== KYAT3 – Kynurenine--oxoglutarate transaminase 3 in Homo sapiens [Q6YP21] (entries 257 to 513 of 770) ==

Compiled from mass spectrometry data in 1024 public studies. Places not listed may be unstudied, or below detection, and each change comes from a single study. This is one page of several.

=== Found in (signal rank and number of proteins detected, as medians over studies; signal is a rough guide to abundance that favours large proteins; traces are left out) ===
• iPSC-derived macrophages | #1700 of 4500 (4 studies, 1500 to 2600)
• HUVEC | #2100 of 6500 (5 studies, 730 to 3300)
• frontal lobe | #1400 of 3000 (1 study)
• OKF6/TERT1 cells | #1700 of 4100 (1 study)
• tonsil | #1800 of 5000 (1 study)
• amygdala | #1100 of 1700 (1 study)
• THP-1 macrophages | #1800 of 4900 (7 studies, 980 to 3200)
• soleus muscle | #1800 of 4700 (2 studies, 470 to 3100)
• SNU-C5 cells (Homo sapiens with Escherichia coli) | #2500 of 9100 (1 study)
• NIH:OVCAR-3 cells | #1800 of 4900 (1 study)
• proximal tubular epithelial cells | #2100 of 6400 (1 study)
• Mono-Mac-6 cells | #2000 of 6000 (1 study)
• astrocytes (Homo sapiens with Severe acute respiratory syndrome coronavirus 2) | #1900 of 5600 (1 study)
• CCRF-CEM cells | #1600 of 3600 (1 study)
• MOLT-16 cells | #1500 of 3400 (1 study)
• lentoid bodies | #2400 of 8700 (1 study)
• skeletal muscle myotubes | #1500 of 3400 (2 studies, 1400 to 1600)
• thoracic aorta | #2200 of 6800 (1 study)
• Ramos cells | #1800 of 4500 (5 studies, 1300 to 2300)
• bladder cancer cell lines | #1800 of 4900 (1 study)
• breast tumor | #1700 of 4400 (6 studies, 1000 to 2800)
• Caco-2 cells (Homo sapiens with Severe acute respiratory syndrome coronavirus 2) | #1900 of 5200 (3 studies, 1300 to 2900)
• skin mast cells | #1400 of 2900 (1 study)
• placental villi (Homo sapiens with Zika virus) | #1500 of 3200 (1 study)
• iPSC-derived endothelial cells | #2200 of 6700 (1 study)
• H4 neuroglioma cells | #1600 of 3500 (1 study)
• dermal fibroblasts | #2000 of 5700 (9 studies, middle half 1600 to 2500)
• MKL-1 cells (Homo sapiens with Merkel cell polyomavirus) | #1700 of 3900 (1 study)
• exocrine pancreas | #2000 of 5800 (2 studies, 1700 to 2300)
• pancreatic tumor | #2400 of 8200 (2 studies, 1400 to 3400)
• MM.1S cells | #2000 of 5900 (7 studies, 1400 to 2700)
• NCI-H292 cells | #2100 of 6000 (1 study)
• mesenchymal stem cells | #2100 of 6300 (3 studies, 1600 to 2100)
• synovial membrane | #2200 of 7000 (1 study)
• MV4-11 cells | #2100 of 6300 (6 studies, 1600 to 2400)
• hTERT RPE-1 cells | #2400 of 7800 (2 studies, 2100 to 2600)
• SW1990 cells | #2200 of 7000 (1 study)
• OV81.2 cells | #2300 of 7200 (1 study)
• ALL-SIL cells | #1500 of 3300 (1 study)
• placenta | #1100 of 1600 (1 study)
• bronchial epithelial cells (Homo sapiens with Severe acute respiratory syndrome-related coronavirus) | #2000 of 5400 (1 study)
• T-REx-293 cells | #2300 of 7100 (2 studies, 2200 to 2400)
• limbal epithelial stem cells | #1700 of 4100 (1 study)
• MDA-MB-231 cells | #2000 of 5300 (26 studies, middle half 1700 to 2500)
• fibroblasts | #2200 of 6800 (5 studies, 1700 to 3100)
• SK-MEL-28 cells | #2300 of 7000 (2 studies, 2000 to 2600)
• KGN cells | #1700 of 4100 (3 studies, 1200 to 2000)
• sensorimotor cortex | #1500 of 3200 (1 study)
• bronchial epithelial cells (Homo sapiens with Severe acute respiratory syndrome coronavirus 2) | #2000 of 5400 (1 study)
• keratinocytes | #1800 of 4200 (4 studies, 1400 to 2900)
• D283 Med cells | #2700 of 9600 (1 study)
• HFF-1 cells | #2000 of 5400 (3 studies, 1900 to 2200)
• low-grade serous ovarian carcinoma cell lines | #2000 of 5500 (1 study)
• RPTEC/TERT1 cells | #1600 of 3300 (2 studies, 1400 to 1800)
• hepatocyte-like cells | #1600 of 3300 (1 study)
• MM6 cells | #2100 of 5900 (1 study)
• 22Rv1 cells | #2100 of 5600 (6 studies, 1000 to 4400)
• HEK293 cells | #2200 of 6200 (42 studies, middle half 1800 to 2500)
• air-liquid interface bronchial epithelial cultures (Homo sapiens with Rhinovirus C) | #1200 of 1900 (1 study)
• meningioma | #1300 of 2100 (1 study)
• myospheres | #1400 of 2500 (1 study)
• hepatic stellate cells | #2200 of 6400 (1 study)
• prefrontal cortex | #1100 of 1600 (3 studies, 900 to 1500)
• acute myeloid leukemia cells | #1800 of 4300 (1 study)
• PSN1 cells | #2600 of 8900 (1 study)
• kidney tubulointerstitium | #2300 of 6800 (1 study)
• RMG-1 cells | #1400 of 2500 (1 study)
• HFFF-TERT fibroblasts | #2300 of 6900 (2 studies, 1800 to 2800)
• SNU-C5 cells | #2500 of 8000 (1 study)
• gingival fibroblasts (Homo sapiens with Human alphaherpesvirus 1) | #2000 of 5200 (1 study)
• Huh7 xenograft tumor (Homo sapiens with Mus musculus) | #1900 of 4400 (1 study)
• NCI-H838 cells | #1600 of 3100 (1 study)
• cancer cell lines | #2300 of 6900 (2 studies, 1900 to 2800)
• olfactory bulb | #1500 of 3000 (2 studies, 1500 to 1600)
• 2102Ep cells | #1600 of 3200 (1 study)
• DU145 cells | #2200 of 6200 (2 studies, 2100 to 2300)
• MOLM-13 cells | #2200 of 5800 (3 studies, 1300 to 2900)
• LOUCY cells | #1700 of 3600 (1 study)
• HFFF-TERT fibroblasts (Homo sapiens with Vaccinia virus) | #2400 of 6900 (2 studies, 1900 to 2800)
• mammary xenograft tumor (Homo sapiens with Mus musculus) | #2600 of 8100 (1 study)
• MCF7 and T47D cells | #2400 of 7400 (1 study)
• skin | #1800 of 4200 (6 studies, 1500 to 2400)
• UT-7 cells | #2200 of 5900 (1 study)
• olfactory neuroepithelial cells | #1500 of 2900 (1 study)
• MEL202 R625G-DEG cells | #2500 of 7900 (1 study)
• vertebra bone marrow | #2100 of 5400 (1 study)
• SKM-1 cells | #2200 of 6000 (1 study)
• 1321N1 cells | #3000 of 11000 (1 study)
• HepG2 cells | #2400 of 6700 (17 studies, middle half 1900 to 2800)
• middle temporal gyrus | #1600 of 3200 (1 study)
• 3D bone model | #1700 of 3300 (1 study)
• Merkel cell carcinoma xenograft tumor (Homo sapiens with Mus musculus) | #3000 of 11000 (1 study)
• cultured adipocytes | #2200 of 6000 (1 study)
• PEER cells | #1700 of 3400 (1 study)
• esophagus | #2200 of 5800 (3 studies, 1600 to 2500)
• testis | #2200 of 5700 (1 study)
• aortic valve | #1800 of 3800 (1 study)
• EOL-1 cells | #2200 of 5900 (1 study)
• fibroblasts (Homo sapiens with Human betaherpesvirus 5) | #2400 of 6900 (1 study)
• Huh7 cells (Homo sapiens with SARS coronavirus) | #2300 of 6500 (1 study)
• liver metastasis | #2400 of 7000 (1 study)
• dermal lymphatic endothelial cells | #2000 of 4600 (1 study)
• patient-derived glioblastoma cells | #1900 of 4100 (1 study)
• urothelial cells | #2500 of 7500 (1 study)
• HaCaT cells | #2200 of 5800 (5 studies, 1300 to 2900)
• amnion | #1300 of 2100 (1 study)
• skin fibroblasts | #1900 of 4300 (8 studies, middle half 1600 to 2100)
• cytotrophoblast progenitor cells | #1600 of 2900 (1 study)
• skin-derived mast cells | #1900 of 4100 (1 study)
• SK-BR-3 cells | #2200 of 5600 (3 studies, 580 to 3800)
• HCCLM3 cells | #2200 of 5800 (1 study)
• ReN-derived astrocytes | #1400 of 2300 (1 study)
• pancreatic stellate cells | #1900 of 4200 (1 study)
• prostate tumor orthograft (Homo sapiens with Mus musculus) | #1600 of 3100 (1 study)
• kidney cortex | #2000 of 4600 (2 studies, 1900 to 2100)
• astrocytes (Homo sapiens with Human immunodeficiency virus 1 with Severe acute respiratory syndrome coronavirus 2) | #2200 of 5600 (1 study)
• ES-2 cells | #2000 of 4800 (1 study)
• VL-17A cells | #2300 of 6100 (1 study)
• diffuse intrinsic pontine glioma cells | #1700 of 3300 (1 study)
• high-grade glioma | #2000 of 4600 (1 study)
• platelets | #1800 of 3500 (3 studies, 1200 to 2500)
• A673 cells | #2300 of 5900 (2 studies, 2000 to 2600)
• urothelial cells (Homo sapiens with BK polyomavirus) | #2600 of 7500 (1 study)
• pancreatic duct-like organoids | #1900 of 4200 (1 study)
• H441 cells | #2600 of 7700 (2 studies, 1900 to 3400)
• MIA PaCa-2 cells | #2300 of 6100 (8 studies, middle half 2000 to 2400)
• foreskin fibroblasts | #2100 of 5100 (2 studies, 1300 to 3000)
• leukemic stem/progenitor cells | #2600 of 7800 (1 study)
• SK-N-SH cells (Homo sapiens with Japanese encephalitis virus) | #1700 of 3200 (1 study)
• adipose tissue mast cells | #1600 of 3000 (1 study)
• endothelial cells | #2000 of 4300 (1 study)
• heart left ventricle | #2200 of 5500 (3 studies, 1900 to 3100)
• PC-3 cells | #2500 of 6600 (8 studies, middle half 2300 to 3300)
• HAP1 cells | #2600 of 7100 (10 studies, middle half 2200 to 2800)
• NT2-D1 cells | #2100 of 4800 (1 study)
• HFFF2 cells (Homo sapiens with Human betaherpesvirus 5) | #2500 of 6800 (1 study)
• cultured cancer cells | #2800 of 8300 (1 study)
• HFFF2 cells | #2500 of 6700 (1 study)
• P12-ICHIKAWA cells | #1800 of 3300 (1 study)
• nasal epithelium ALI culture | #2000 of 4300 (1 study)
• tear fluid | #1700 of 3200 (2 studies, 1700 to 1800)
• motor cortex | #1700 of 3000 (1 study)
• UMRC-2 cells | #1500 of 2400 (1 study)
• bone marrow mesenchymal progenitor cells | #1800 of 3500 (1 study)
• SK-N-SH cells (Homo sapiens with West Nile virus) | #1700 of 3200 (1 study)
• RD cells | #2700 of 7700 (2 studies, 2200 to 3200)
• OVSAHO cells | #2200 of 5000 (1 study)
• thyroid gland | #2000 of 4100 (2 studies)
• SD-1 cells | #2300 of 5700 (1 study)
• melanoma | #2700 of 7300 (3 studies, 1900 to 2900)
• A1847 cells | #2100 of 4400 (1 study)
• kidney organoids | #1900 of 3800 (2 studies)
• umbilical vein endothelial cells | #2300 of 5600 (4 studies, 1500 to 3100)
• SUP-T1 cells | #1700 of 3100 (1 study)
• SK-MEL-239 cells | #2100 of 4700 (1 study)
• OCI-AML3 cells | #2100 of 4300 (3 studies, 1300 to 2100)
• left ventricle | #2300 of 5600 (4 studies, 410 to 3700)
• peripheral blood leukocytes | #2000 of 4100 (1 study)
• LS180 cells | #3300 of 11000 (1 study)
• nasal epithelium ALI culture (Homo sapiens with Severe acute respiratory syndrome coronavirus 2) | #2100 of 4300 (1 study)
• breast | #2600 of 6600 (2 studies, 2400 to 2700)
• germinal vesicle oocytes | #2500 of 6000 (1 study)
• SK-N-BE(2)-C cells | #2200 of 4700 (1 study)
• SW48 cells | #1900 of 3400 (1 study)
• IGROV1 cells | #2300 of 5200 (1 study)
• HUVEC-CS cells | #2500 of 5900 (1 study)
• astrocytes | #2000 of 4000 (3 studies, 1600 to 2500)
• MCF-7 cells | #2700 of 6900 (15 studies, middle half 2300 to 3300)
• A-498 cells | #2800 of 7400 (1 study)
• HSB-2 cells | #1800 of 3300 (1 study)
• hepatic progenitor cells | #1900 of 3400 (1 study)
• SK-MEL-147 cells | #2900 of 8000 (1 study)
• cardiac microtissue | #1800 of 3300 (1 study)
• PLB-985 cells | #2500 of 5900 (1 study)
• fibroblasts (Homo sapiens with human cytomegalovirus) | #2600 of 6600 (1 study)
• myoblasts | #1900 of 3400 (1 study)
• MUTZ-3 cells | #2100 of 4200 (1 study)
• kidney | #2000 of 3900 (5 studies, 1100 to 2500)
• Expi293F cells | #1900 of 3400 (1 study)
• Kasumi-1 cells | #2200 of 4500 (3 studies, 1200 to 2700)
• iPS cells | #2100 of 4300 (3 studies, 1500 to 2100)
• DKFZ-BT66 cells | #2500 of 5700 (1 study)
• CHME3 cells | #2000 of 3800 (1 study)
• COR-L24 cells | #3000 of 8500 (1 study)
• A549-ACE2 cells (Homo sapiens with Severe acute respiratory syndrome coronavirus 2) | #2500 of 5700 (3 studies, 2100 to 3700)
• BE(2)-C cells | #2400 of 5400 (2 studies, 2100 to 2700)
• pelvis bone marrow | #2400 of 5500 (1 study)
• induced hepatocytes | #2500 of 5900 (1 study)
• pancreatic stroma | #2400 of 5300 (1 study)
• transplanted colon organoids | #2300 of 4700 (1 study)
• mesangial cells | #2700 of 6800 (1 study)
• Caco-2 cells | #2600 of 6000 (4 studies, 2000 to 3100)
• Panc-1 cells | #2700 of 6600 (5 studies, 2200 to 2900)
• SK-N-SH cells | #1900 of 3300 (1 study)
• Huh7 cells (Homo sapiens with Severe acute respiratory syndrome coronavirus 2) | #2900 of 7600 (1 study)
• liver sinusoidal endothelial cells | #2800 of 6800 (1 study)
• subcutaneous adipose tissue | #2300 of 4800 (2 studies, 2000 to 2600)
• BT-20 cells | #2600 of 6000 (2 studies, 1900 to 3300)
• Caki-1 cells | #1900 of 3400 (1 study)
• AsPC-1 cells | #2400 of 5300 (2 studies, 2200 to 2700)
• 143B cells | #2300 of 4500 (1 study)
• HPAF-II cells | #2100 of 3800 (2 studies, 1800 to 2300)
• HFF-1 cells (Homo sapiens with Human betaherpesvirus 5) | #2400 of 5100 (1 study)
• hepatocyte spheroids | #1900 of 3200 (3 studies, 1800 to 2000)
• gingival crevicular fluid (Homo sapiens with microbial community) | #1700 of 2500 (1 study)
• olfactory mucosa | #1900 of 3300 (1 study)
• KG-1a cells | #2600 of 6000 (1 study)
• EGI-1 cells | #2600 of 5800 (1 study)
• gastric cancer cell lines | #2900 of 7500 (1 study)
• AGS cells | #2400 of 5300 (3 studies, 2300 to 4000)
• tumor | #2700 of 6200 (1 study)
• meninges | #1700 of 2400 (1 study)
• glioblastoma cells | #2500 of 5400 (4 studies, 2200 to 2800)
• tumor pericytes | #2500 of 5600 (1 study)
• HEL92.1.7 cells | #2600 of 5800 (1 study)
• ARPE-19 cells | #2800 of 6600 (2 studies, 2400 to 3100)
• OCI-AML2 cells | #2500 of 5200 (2 studies, 1600 to 3400)
• myoblasts (Homo sapiens with Zika virus) | #1900 of 3300 (1 study)
• right atrial appendage | #2100 of 3900 (1 study)
• A549 cells (Homo sapiens with Influenza A virus) | #3200 of 8600 (3 studies, 3100 to 3900)
• U2OS cells | #2900 of 7400 (9 studies, middle half 2700 to 3600)
• U251 cells | #2500 of 5400 (3 studies, 2200 to 2800)
• HPAC cells | #2700 of 6100 (1 study)
• SUM159PT cells | #2600 of 5600 (5 studies, 1000 to 3100)
• 1BR3-hTERT cells | #3000 of 7400 (1 study)
• myocardium | #2700 of 6000 (1 study)
• SK-N-SH cells (Homo sapiens with Severe acute respiratory syndrome coronavirus 2) | #2400 of 4600 (1 study)
• brain microvascular endothelial cells | #2500 of 5100 (4 studies, 1900 to 2700)
• HCT116 cells | #2700 of 6100 (22 studies, middle half 2100 to 3300)
• Capan-2 cells | #2400 of 4900 (1 study)
• CaOV3 cells | #2500 of 5000 (1 study)
• Tig120 fibroblasts | #2100 of 3500 (1 study)
• A549-ACE2 cells | #2600 of 5700 (3 studies, 2100 to 3800)
• cardiac fibroblasts | #2200 of 3900 (1 study)
• THP-1 cells | #2500 of 5100 (15 studies, middle half 2400 to 2900)
• PL-21 cells | #2700 of 5700 (1 study)
• amniotic fluid cells | #1800 of 2700 (1 study)
• U-87 MG cells | #2600 of 5400 (2 studies, 1200 to 4000)
• Huh7 cells (Homo sapiens with MERS coronavirus) | #2900 of 6900 (1 study)
• OV231 cells | #3000 of 7200 (1 study)
• Ewing sarcoma xenograft tumors (Homo sapiens with Mus musculus) | #2600 of 5600 (1 study)
• colon goblet cells | #2900 of 6800 (1 study)
• pancreatic tumor epithelium | #2000 of 3200 (1 study)
• A549-hACE2 cells | #2900 of 6700 (1 study)
• colorectal tumor | #3200 of 8000 (2 studies, 2500 to 3900)
• hESC-derived organoids | #3000 of 7200 (1 study)
• ML-2 cells | #2700 of 5800 (1 study)
• U937 cells | #2600 of 5400 (6 studies, 2100 to 3100)
• trophectoderm-like cells | #3300 of 8600 (1 study)
• prostate cancer cells | #3300 of 8400 (2 studies, 2400 to 4200)
• JeKo-1 cells | #2700 of 5500 (1 study)
• JHOC-5 cells | #3000 of 6900 (2 studies, 2800 to 3100)
• skeletal muscle | #2400 of 4700 (3 studies, 2100 to 3000)
• brain organoids (Homo sapiens with Oropouche virus) | #2600 of 5200 (1 study)
• cardiac organoids | #2600 of 5200 (2 studies, 1600 to 3600)
• articular chondrocytes | #3100 of 7200 (1 study)
• LNCaP cells | #2900 of 6400 (4 studies, 1400 to 3400)